Title: Proteome of African green monkey Vero E6 kidney cells one day after SARS-CoV-2 infection at MOI 0.01 (rows 1–341 of 682)

Vero E6 cells, a kidney epithelial line from the African green monkey, are widely used to grow SARS-CoV-2 because they mount only a weak innate antiviral response. Here the cells were infected with the Italy-INMI1 isolate at a multiplicity of infection of 0.01, meaning roughly one infectious particle per hundred cells. They were harvested one day later, inactivated by autoclaving and analysed whole by shotgun mass spectrometry. This is an early point in a multi-day time course, before viral protein production peaks.

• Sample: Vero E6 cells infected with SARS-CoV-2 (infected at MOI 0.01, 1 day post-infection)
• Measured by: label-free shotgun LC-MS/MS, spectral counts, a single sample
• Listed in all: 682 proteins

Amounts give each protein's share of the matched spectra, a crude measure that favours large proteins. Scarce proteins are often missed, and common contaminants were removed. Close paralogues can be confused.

gene_or_accession,protein_name,amount (ppm)
ACTB,"Actin, cytoplasmic 1",67000
HSP90AB1,Heat shock protein 90 alpha family class B member 1,37000
PLEC,Plectin,23000
A0A0D9RI07,Annexin,23000
HSPA8,Heat shock protein family A (Hsp70) member 8,22000
ENO1,Enolase 1,19000
HSPD1,Heat shock protein family D (Hsp60) member 1,19000
TUBA1A,Tubulin alpha chain,17000
A0A0D9SBD1,Pyruvate kinase,17000
EEF1A1,Elongation factor 1-alpha,16000
HSPA5,Heat shock protein family A (Hsp70) member 5,15000
TUBB,Tubulin beta chain,15000
VIM,Vimentin,15000
A0A0D9RDR4,Glyceraldehyde-3-phosphate dehydrogenase,14000
A0A0D9SD09,Histone H4,13000
MYH9,Myosin heavy chain 9,13000
HSP90AA1,HATPase_c domain-containing protein,10000
ANXA1,Annexin,10000
EEF2,Eukaryotic translation elongation factor 2,10000
ATP5F1B,ATP synthase subunit beta,9700
FLNA,Filamin A,9600
NCL,Nucleolin,9000
HSP90B1,Heat shock protein 90 beta family member 1,8000
RPS3,Ribosomal protein S3,7900
P4HB,Protein disulfide-isomerase,7500
ATP5F1A,ATP synthase subunit alpha,7500
CLTC,Clathrin heavy chain,7200
PDIA4,Protein disulfide-isomerase A4,7100
A0A0D9RAG5,Aldo_ket_red domain-containing protein,5700
YWHAZ,14_3_3 domain-containing protein,5500
MSN,Moesin,5400
AHNAK,AHNAK nucleoprotein,5300
HSPA9,Heat shock protein family A (Hsp70) member 9,5200
PGK1,Phosphoglycerate kinase,5000
ALDH1A1,Aldehyde dehydrogenase 1 family member A1,4900
AKR1B1,Aldo-keto reductase family 1 member B,4900
FASN,Fatty acid synthase,4800
ACLY,ATP citrate lyase,4700
CCT6A,Chaperonin containing TCP1 subunit 6A,4300
CCT2,Chaperonin containing TCP1 subunit 2,4300
EIF4A1,Eukaryotic translation initiation factor 4A1,4200
EZR,Ezrin,4200
NME2,Nucleoside diphosphate kinase,4100
A0A0D9RAA2,Aldo_ket_red domain-containing protein,4100
TKT,Transketolase,4100
CCT8,Chaperonin containing TCP1 subunit 8,4100
HIST1H2BD,Histone H2B,3900
IQGAP1,IQ motif containing GTPase activating protein 1,3700
LDHB,L-lactate dehydrogenase,3700
UGDH,UDP-glucose 6-dehydrogenase,3500
TRAP1,TNF receptor associated protein 1,3500
A0A0D9QY94,L-lactate dehydrogenase,3500
A0A0D9RMR7,Pyruvate kinase,3500
MDH2,Malate dehydrogenase 2,3400
TUBB4B,Tubulin beta chain,3400
CBR1,Carbonyl reductase 1,3300
CCT7,T-complex protein 1 subunit eta,3300
VCP,Valosin containing protein,3300
CALM1,Calmodulin 1,3200
SLC25A5,Solute carrier family 25 member 5,3200
PRKDC,"Protein kinase, DNA-activated, catalytic subunit",3100
HIST2H2AC,Histone H2A,3000
CLIC4,Chloride intracellular channel protein,2900
DYNC1H1,Dynein cytoplasmic 1 heavy chain 1,2900
ACTN1,Actinin alpha 1,2900
PHB2,Prohibitin,2900
SERPINE1,Serpin family E member 1,2800
ACTN4,Actinin alpha 4,2700
HNRNPK,Heterogeneous nuclear ribonucleoprotein K,2700
HIST2H2BF,Histone H2B,2700
A0A0D9SD81,Heat shock protein family A (Hsp70) member 1B,2700
MTHFD1,"Methylenetetrahydrofolate dehydrogenase, cyclohydrolase and formyltetrahydrofolate synthetase 1",2700
A0A0D9RKP7,PPR_long domain-containing protein,2600
A0A0D9RMP0,Large ribosomal subunit protein uL11,2600
RPSA,Small ribosomal subunit protein uS2,2500
DHX9,DExH-box helicase 9,2500
G6PD,Glucose-6-phosphate 1-dehydrogenase,2500
EEF1G,Eukaryotic translation elongation factor 1 gamma,2400
A0A0D9SBZ3,Ribosomal_L6e_N domain-containing protein,2400
TCP1,T-complex 1,2300
A0A0D9RG87,"10 kDa heat shock protein, mitochondrial",2300
GSTP1,Glutathione S-transferase pi 1,2300
CALR,Calreticulin,2200
CCT5,Chaperonin containing TCP1 subunit 5,2200
PDIA6,Protein disulfide isomerase family A member 6,2200
YWHAE,Tyrosine 3-monooxygenase/tryptophan 5-monooxygenase activation protein epsilon,2100
ANXA4,Annexin,2100
HSPB1,Heat shock protein family B (small) member 1,2100
RACK1,Receptor for activated C kinase 1,2100
LMNA,Lamin A/C,2100
A0A0D9RMB4,Large ribosomal subunit protein uL30,2100
CCT4,T-complex protein 1 subunit delta,2000
XRCC5,X-ray repair cross-complementing protein 5,2000
DDX39B,DExD-box helicase 39B,2000
HIST3H2A,Histone H2A,2000
PRDX6,Peroxiredoxin 6,2000
XRCC6,X-ray repair cross complementing 6,2000
A0A0D9S5M6,Interleukin enhancer-binding factor 2,2000
NME1,Nucleoside diphosphate kinase,1900
HIST1H1E,Histone cluster 1 H1 family member e,1900
RAN,GTP-binding nuclear protein Ran,1900
A0A0D9RFF7,40S ribosomal protein S4,1900
A0A0D9SBN8,S4 RNA-binding domain-containing protein,1900
PDIA3,Protein disulfide-isomerase,1800
NAP1L1,Nucleosome assembly protein 1 like 1,1800
CSE1L,Chromosome segregation 1 like,1800
TUFM,Elongation factor Tu,1800
H3C15,Histone H3,1800
NPEPPS,Aminopeptidase,1700
RPLP0,60S acidic ribosomal protein P0,1700
YWHAG,Tyrosine 3-monooxygenase/tryptophan 5-monooxygenase activation protein gamma,1700
ITGB1,Integrin beta,1600
A0A0D9S405,Prohibitin,1600
A0A0D9SA62,Peptidyl-prolyl cis-trans isomerase,1600
CTPS1,CTP synthase,1600
TLN1,Talin 1,1600
PSAT1,Phosphoserine aminotransferase,1600
CCT3,T-complex protein 1 subunit gamma,1600
AHCY,Adenosylhomocysteinase,1600
BASP1,Brain abundant membrane attached signal protein 1,1600
GPI,Glucose-6-phosphate isomerase,1500
HNRNPH1,Heterogeneous nuclear ribonucleoprotein H1,1500
HKDC1,Hexokinase domain containing 1,1500
SERPINH1,Serpin family H member 1,1500
TALDO1,Transaldolase,1400
STAT1,Signal transducer and activator of transcription,1400
UBA1,Ubiquitin like modifier activating enzyme 1,1400
RPL15,Ribosomal protein L15,1400
GDI2,Rab GDP dissociation inhibitor,1400
ST13,ST13 Hsp70 interacting protein,1400
GANAB,Glucosidase II alpha subunit,1400
NPM1,Nucleophosmin 1,1400
MAP4,Microtubule-associated protein,1400
KPNB1,Karyopherin subunit beta 1,1400
H3-3B,Histone H3,1400
PABPC1,Polyadenylate-binding protein,1400
RPS13,Ribosomal protein S13,1300
EPRS,Glutamyl-prolyl-tRNA synthetase,1300
WDR1,WD repeat domain 1,1300
SF3B3,Splicing factor 3b subunit 3,1300
RPN1,Dolichyl-diphosphooligosaccharide--protein glycosyltransferase subunit 1,1300
MCM7,DNA replication licensing factor MCM7,1300
SFPQ,Splicing factor proline and glutamine rich,1300
EIF3A,Eukaryotic translation initiation factor 3 subunit A,1200
IPO5,Importin 5,1200
IARS,Isoleucyl-tRNA synthetase,1200
DHX15,DEAH-box helicase 15,1200
RPS3A,40S ribosomal protein S3a,1200
TPI1,Triosephosphate isomerase,1200
VGF,VGF nerve growth factor inducible,1200
TPM3,Tropomyosin 3,1200
PFKP,ATP-dependent 6-phosphofructokinase,1200
PTBP1,Polypyrimidine tract binding protein 1,1200
SPTAN1,"Spectrin alpha, non-erythrocytic 1",1200
RUVBL2,RuvB-like helicase,1200
HNRNPC,Heterogeneous nuclear ribonucleoprotein C (C1/C2),1100
UAP1,UDP-N-acetylglucosamine pyrophosphorylase 1,1100
SLC25A3,Solute carrier family 25 member 3,1100
CKAP4,Cytoskeleton associated protein 4,1100
MCM6,DNA helicase,1100
A0A0D9QYA3,NAC-A/B domain-containing protein,1100
COPA,Coatomer subunit alpha,1100
TFRC,Transferrin receptor,1100
LARS,Leucyl-tRNA synthetase,1100
TUBA1C,Tubulin alpha chain,1100
HNRNPU,Heterogeneous nuclear ribonucleoprotein U,1100
A0A0D9SBE5,Large ribosomal subunit protein uL3,1100
PSMA7,Proteasome subunit alpha type,1100
TBCD,Tubulin folding cofactor D,1100
EIF5A,eIF-5a domain-containing protein,1000
FN1,Fibronectin 1,1000
ABCB1,ATP binding cassette subfamily B member 1,1000
RPS7,40S ribosomal protein S7,1000
PRDX1,Peroxiredoxin 1,1000
RPS16,Ribosomal protein S16,1000
PSME2,Proteasome activator subunit 2,1000
A0A0D9SC49,IF rod domain-containing protein,1000
RPL10A,Ribosomal protein,1000
A0A0D9RXA3,Ribosomal_L7Ae domain-containing protein,960
CAND1,Cullin associated and neddylation dissociated 1,960
PCBP1,Poly(rC) binding protein 1,960
MCM2,DNA helicase,960
CANX,Calnexin,960
A0A0D9SEF0,Ribosomal_L18e/L15P domain-containing protein,960
CS,Citrate synthase,960
HPRT1,Hypoxanthine phosphoribosyltransferase 1,960
PSMD2,26S proteasome non-ATPase regulatory subunit 2,960
UCHL1,Ubiquitin carboxyl-terminal hydrolase,960
A0A0D9S890,Large ribosomal subunit protein uL5,960
AARS,Alanyl-tRNA synthetase,920
DDX5,DEAD-box helicase 5,920
EIF3B,Eukaryotic translation initiation factor 3 subunit B,920
PHGDH,D-3-phosphoglycerate dehydrogenase,920
PYGL,"Alpha-1,4 glucan phosphorylase",920
ANXA11,Annexin,920
CLIC1,Chloride intracellular channel protein,920
RPL8,Ribosomal protein L8,920
HNRNPA1,Heterogeneous nuclear ribonucleoprotein A1,920
HDLBP,High density lipoprotein binding protein,920
AKR1C3,Aldo-keto reductase family 1 member C3,920
RPL13A,Ribosomal protein L13a,920
CAP1,Adenylyl cyclase-associated protein,920
GFPT1,Glutamine--fructose-6-phosphate transaminase 1,920
RPS19,Ribosomal protein S19,920
A0A0D9S6R4,Ribosomal_L18_c domain-containing protein,870
HYOU1,Hypoxia up-regulated 1,870
RUVBL1,RuvB-like helicase,870
A0A0D9S9I8,60S ribosomal protein L13,820
RPL30,Ribosomal protein L30,820
TMED10,Transmembrane p24 trafficking protein 10,820
SLC7A5,Solute carrier family 7 member 5,820
RPL24,Ribosomal protein L24,820
RPL14,Ribosomal_L14e domain-containing protein,820
SYNCRIP,Synaptotagmin binding cytoplasmic RNA interacting protein,820
TPM1,Tropomyosin 1,820
S100A6,Protein S100,820
RPS5,Ribosomal protein S5,820
MYH10,Myosin heavy chain 10,820
PSMD3,"Proteasome 26S subunit, non-ATPase 3",820
RPS11,Ribosomal protein S11,770
NQO1,NAD(P)H quinone dehydrogenase 1,770
EEF1D,Elongation factor 1-delta,770
A0A0D9SDH4,60S ribosomal protein L6,770
HSPA4,Heat shock protein family A (Hsp70) member 4,770
SSB,Small RNA binding exonuclease protection factor La,770
RPS8,40S ribosomal protein S8,770
ATP1A1,Sodium/potassium-transporting ATPase subunit alpha,770
A0A0D9R6H5,Small ribosomal subunit protein uS8,770
RPS6,40S ribosomal protein S6,770
VARS,Valyl-tRNA synthetase,720
PSMB4,Proteasome subunit beta,720
ALDOA,Fructose-bisphosphate aldolase,720
RPL9,Ribosomal protein L9,720
ARF4,ADP ribosylation factor 4,720
DDOST,Dolichyl-diphosphooligosaccharide--protein glycosyltransferase 48 kDa subunit,720
PSPH,Phosphoserine phosphatase,720
PFN1,Profilin,720
PSMD11,"Proteasome 26S subunit, non-ATPase 11",720
PRDX3,Thioredoxin domain-containing protein,680
EIF3L,Eukaryotic translation initiation factor 3 subunit L,680
CYP3A5,Cytochrome P450 family 3 subfamily A member 5,680
COPB1,Coatomer subunit beta,680
DDX3Y,DEAD-box helicase 3 Y-linked,680
RAB11B,"RAB11B, member RAS oncogene family",680
A0A0D9SA58,Phosphoglycerate mutase,680
CLUH,Clustered mitochondria protein homolog,680
RPL27,60S ribosomal protein L27,680
VCL,Vinculin,680
RAC1,Rac family small GTPase 1,680
GLS,Glutaminase,680
DPYSL3,Dihydropyrimidinase like 3,680
SPTBN1,Spectrin beta chain,680
PSME1,Proteasome activator subunit 1,680
PSMA5,Proteasome subunit alpha type,630
CLTCL1,Clathrin heavy chain,630
CARS,Cysteinyl-tRNA synthetase,630
A0A0D9QWI7,Large ribosomal subunit protein uL15/eL18 domain-containing protein,630
A0A0D9QYW2,Proliferation-associated 2G4,630
A0A0D9REB3,Glutathione hydrolase,630
A0A0D9S9R3,Myosin light polypeptide 6,630
EHD4,EH domain containing 4,630
MDH1,Malate dehydrogenase,630
A0A0D9RFM7,S5 DRBM domain-containing protein,630
SHMT2,Serine hydroxymethyltransferase,630
LMNB2,Lamin B2,630
A0A0D9R7V8,Large ribosomal subunit protein eL33,630
COLGALT1,Collagen beta(1-O)galactosyltransferase 1,630
GART,Trifunctional purine biosynthetic protein adenosine-3,630
COPG1,Coatomer subunit gamma,630
RAB5C,"RAB5C, member RAS oncogene family",630
NASP,Nuclear autoantigenic sperm protein,630
A0A0D9SCC3,AAA domain-containing protein,630
PFAS,Phosphoribosylformylglycinamidine synthase,630
PGM2,Phosphoglucomutase 2,580
CAD,"Carbamoyl-phosphate synthetase 2, aspartate transcarbamylase, and dihydroorotase",580
MAT2A,S-adenosylmethionine synthase,580
ACO2,"Aconitate hydratase, mitochondrial",580
A0A0D9RWY2,MGS domain-containing protein,580
BZW1,Basic leucine zipper and W2 domains 1,580
YBX1,Y-box binding protein 1,580
FLNB,Filamin B,580
DRG1,Developmentally regulated GTP binding protein 1,580
AKAP12,A-kinase anchoring protein 12,580
KARS,Lysine--tRNA ligase,580
PRPF8,Pre-mRNA processing factor 8,580
PSMC2,"Proteasome 26S subunit, ATPase 2",580
EIF3C,Eukaryotic translation initiation factor 3 subunit C,580
CTH,Cystathionine gamma-lyase,580
PSMB3,Proteasome subunit beta,580
RPN2,Dolichyl-diphosphooligosaccharide--protein glycosyltransferase subunit 2,580
A0A0D9SBL4,S10_plectin domain-containing protein,580
SF3A1,Splicing factor 3a subunit 1,580
TSN,Translin,580
EFTUD2,Elongation factor Tu GTP binding domain containing 2,580
PSMA4,Proteasome subunit alpha type,580
PDCD6IP,BRO1 domain-containing protein,580
DBN1,Drebrin 1,580
ANXA6,Annexin,580
SLC25A6,Solute carrier family 25 member 6,530
NT5C2,"5'-nucleotidase, cytosolic II",530
RPS14,Ribosomal protein S14,530
HIST1H1B,Histone cluster 1 H1 family member b,530
PSMD1,26S proteasome non-ATPase regulatory subunit 1,530
ASNS,Asparagine synthetase [glutamine-hydrolyzing],530
PSMA6,Proteasome subunit alpha type,530
NARS,Asparaginyl-tRNA synthetase,530
SLC25A12,Solute carrier family 25 member 12,530
ATP5F1C,ATP synthase subunit gamma,530
SLC3A2,Solute carrier family 3 member 2,530
FUBP1,Far upstream element binding protein 1,480
NMT1,Glycylpeptide N-tetradecanoyltransferase,480
QARS,Glutaminyl-tRNA synthetase,480
A0A0D9RNM3,Reticulon,480
RPS2,S5 DRBM domain-containing protein,480
EIF2S1,Eukaryotic translation initiation factor 2 subunit alpha,480
A0A0D9S3H8,Heterogeneous nuclear ribonucleoprotein A/B,480
PSME3,Proteasome activator subunit 3,480
SERPINB9,Serpin family B member 9,480
MCM5,DNA helicase,480
PSMD8,"Proteasome 26S subunit, non-ATPase 8",480
PGAM2,Phosphoglycerate mutase,480
PSMB5,Proteasome subunit beta,480
A0A0D9SD63,Tr-type G domain-containing protein,480
A0A0D9RVT5,DNA-(apurinic or apyrimidinic site) lyase,480
UBA2,SUMO-activating enzyme subunit 2,480
UQCRC1,Ubiquinol-cytochrome c reductase core protein 1,480
PLOD3,"Procollagen-lysine,2-oxoglutarate 5-dioxygenase 3",480
ACTR3,Actin related protein 3,480
PPP2R1A,Protein phosphatase 2 scaffold subunit Aalpha,480
RPL18A,60S ribosomal protein L18a,480
ETFB,Electron transfer flavoprotein subunit beta,430
RARS,Arginyl-tRNA synthetase,430
EIF3F,Eukaryotic translation initiation factor 3 subunit F,430
IGF2BP2,Insulin like growth factor 2 mRNA binding protein 2,430
PARK7,Parkinson disease protein 7 homolog,430
PITRM1,Pitrilysin metallopeptidase 1,430
DLST,Dihydrolipoamide S-succinyltransferase,430
NAP1L4,Nucleosome assembly protein 1 like 4,430
IMPDH,Inosine-5'-monophosphate dehydrogenase,430
SEPTIN11,Septin 11,430
A0A0D9SDK6,Annexin,430

The most abundant proteins are typical of a cultured epithelial cell: cytoplasmic actin, tubulins, vimentin and plectin, the chaperones HSP90, HSC70, BiP and HSP60, and glycolytic enzymes such as enolase, pyruvate kinase and GAPDH. Aldehyde dehydrogenase ALDH1A1 and aldo-keto reductase AKR1B1 also rank fairly high, in keeping with the kidney origin of the line.